# RPL18A, Ribosomal protein L18a in Equus caballus

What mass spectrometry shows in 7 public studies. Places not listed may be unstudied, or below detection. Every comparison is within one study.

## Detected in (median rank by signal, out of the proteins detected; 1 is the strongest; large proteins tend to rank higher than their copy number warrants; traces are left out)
  articular cartilage — #260 of 3000 (1 study)
  dental pulp — #430 of 880 (1 study)
  endometrium — #800 of 2000 (1 study)
  left atrium — #1000 of 2800 (2 studies, 820 to 1300)
  superficial digital flexor tendon — #1400 of 4600 (1 study)
  myofibroblasts — #1200 of 3200 (1 study)
  deep digital flexor tendon — #1300 of 3900 (1 study)
  common digital extensor tendon — #1400 of 3800 (1 study)
  right atrium — #1700 of 3000 (1 study)
  left ventricle — #1700 of 2700 (1 study)